== PGD3 6-phosphogluconate dehydrogenase, decarboxylating 3, chloroplastic in Arabidopsis thaliana ==

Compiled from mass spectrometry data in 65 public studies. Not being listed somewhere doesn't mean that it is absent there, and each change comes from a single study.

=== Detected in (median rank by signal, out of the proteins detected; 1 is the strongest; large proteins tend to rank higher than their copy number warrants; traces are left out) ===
- cell suspension culture | rank 130 of 4800 (1 study)
- seedling (Arabidopsis thaliana with Actinacidiphila cocklensis) | rank 240 of 2400 (1 study)
- cultured cells | rank 370 of 3500 (3 studies, 180 to 640)
- root | rank 490 of 4800 (7 studies, 260 to 2000)
- seedling | rank 440 of 3800 (19 studies, middle half 220 to 920)
- seedling (Arabidopsis thaliana with Actinacidiphila bryophytorum) | rank 380 of 2400 (1 study)
- embryo | rank 350 of 1900 (1 study)
- whole plant | rank 780 of 4600 (5 studies, 80 to 1100)
- mature pollen | rank 740 of 3700 (1 study)
- rosette | rank 700 of 3100 (4 studies, 360 to 970)
- seed | rank 540 of 1400 (3 studies, 520 to 970)
- leaf | rank 740 of 2500 (15 studies, middle half 460 to 930)
- shoot | rank 1000 of 4100 (6 studies, 380 to 2100)
- dry seed | rank 860 of 2800 (1 study)
- leaf epidermis (Arabidopsis thaliana with Fusarium graminearum) | rank 1300 of 3600 (1 study)
- leaf epidermis | rank 1500 of 3700 (1 study)

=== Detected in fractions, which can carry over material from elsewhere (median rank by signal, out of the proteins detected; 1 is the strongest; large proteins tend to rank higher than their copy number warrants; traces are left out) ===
- hypocotyl, cytosol | rank 77 of 2900 (1 study)
- cotyledon, soluble fraction | rank 73 of 1800 (1 study)
- cell suspension culture, soluble fraction | rank 230 of 6000 (1 study)
- leaf, chloroplasts | rank 140 of 1400 (1 study)

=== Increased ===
- roots of Arabidopsis thaliana seedlings | G. diazotrophicus PAL5 volatiles (21 days) vs no volatiles | 1.5-fold (n=3)
- seeds of Arabidopsis thaliana Col-0 | 48 h vs 26 h after imbibition | 3.7-fold (n=3)
- whole Arabidopsis thaliana plants | var1-1 mutant vs wild type, under cold stress at 12 °C | 1.7-fold (n=3)
- shoots of 14-day-old Arabidopsis thaliana seedlings grown on MS Gelzan plates | proUBQ10::sfGFP-MfnG (OMY-producing) vs wild type | 1.7-fold (n=3)

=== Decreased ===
- seeds of Arabidopsis thaliana Col-0 | 72 h vs 48 h after imbibition | 3.4-fold (n=3)
- seedlings of Arabidopsis thaliana Col-0 | 150 mM NaCl for 2 days vs untreated, in Col-0 | 1.7-fold (n=3)

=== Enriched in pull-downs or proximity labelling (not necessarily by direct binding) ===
- streptavidin pull-downs from 7-day-old Arabidopsis thaliana seedlings expressing TurboID-Venus-ROP6 vs streptavidin pull-downs from 7-day-old Arabidopsis thaliana seedlings expressing TurboID-YFP | TurboID-ROP6 pull-down vs TurboID-YFP alone, both mock-treated | 6.5-fold (n=3)